# Fludarabine versus DMSO in fludarabine-sensitive human HG-3 chronic lymphocytic leukaemia cells

HG-3 is an EBV-immortalised cell line derived from chronic lymphocytic leukaemia, used here as a model for resistance to fludarabine, the backbone of FCR chemoimmunotherapy. Fludarabine is a purine nucleoside analogue. Its triphosphate form blocks DNA synthesis by inhibiting DNA polymerases and ribonucleotide reductase. Fludarabine-sensitive cells from a resistance model built by doubling drug exposure were treated for 24 hours with 2.8 µM fludarabine or with 0.1% DMSO as the vehicle control.

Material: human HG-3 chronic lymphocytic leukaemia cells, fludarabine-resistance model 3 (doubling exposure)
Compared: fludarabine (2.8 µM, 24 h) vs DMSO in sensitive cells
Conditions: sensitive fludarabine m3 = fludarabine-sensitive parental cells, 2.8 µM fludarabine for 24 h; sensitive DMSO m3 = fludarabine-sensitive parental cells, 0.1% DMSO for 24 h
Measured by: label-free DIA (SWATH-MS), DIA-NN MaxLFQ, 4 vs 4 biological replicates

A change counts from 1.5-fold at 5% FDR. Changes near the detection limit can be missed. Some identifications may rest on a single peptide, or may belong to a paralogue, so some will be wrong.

Of 3562 proteins tested, 1 was higher and none lower in “sensitive fludarabine m3” than in “sensitive DMSO m3”.

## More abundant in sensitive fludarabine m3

| symbol | fold change |
| --- | --- |
| RRM2 | 1.9-fold |

At 24 hours RRM2 rises. RRM2 is the small, radical-generating subunit of ribonucleotide reductase, the enzyme that fludarabine's active metabolite inhibits. RRM2 levels peak in S phase, so its rise may reflect a compensatory response, a shift in cell-cycle distribution, or both.